## Plasmodium falciparum DNA-directed RNA polymerases I, II, and III subunit RPABC2, putative (PF3D7_0303300) [O77315]

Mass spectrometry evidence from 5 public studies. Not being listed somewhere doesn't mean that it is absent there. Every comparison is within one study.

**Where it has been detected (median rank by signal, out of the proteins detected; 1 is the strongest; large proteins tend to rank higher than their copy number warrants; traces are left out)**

asexual blood stage (Plasmodium falciparum with Homo sapiens): no. 790 of 5900 (1 study)
gametocytes: no. 780 of 4300 (1 study)
cultured cells (Plasmodium falciparum with Homo sapiens): no. 660 of 2500 (1 study)
cultured cells: no. 1300 of 3800 (2 studies, 660 to 1900)

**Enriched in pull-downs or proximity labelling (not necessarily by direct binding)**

PfSAMS-GFP-BirA pull-down vs wild-type NF54 control pull-down, in streptavidin pull-downs from schizont-stage Plasmodium falciparum NF54 parasites cultured in human erythrocytes: quantified only in PfSAMS BioID (n=3)